# PRRC1 (Proline rich coiled-coil 1) in Chlorocebus sabaeus [A0A0D9RPM2]

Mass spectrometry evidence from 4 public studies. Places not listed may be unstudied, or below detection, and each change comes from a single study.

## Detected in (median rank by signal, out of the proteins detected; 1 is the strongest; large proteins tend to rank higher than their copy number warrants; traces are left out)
COS-7 cells	#2600 of 7900 (1 study)
Vero E6 cells (Chlorocebus sabaeus with Severe acute respiratory syndrome coronavirus 2)	#2400 of 4400 (3 studies, 2200 to 3800)
Vero E6 cells	#3300 of 5100 (2 studies, 2500 to 4200)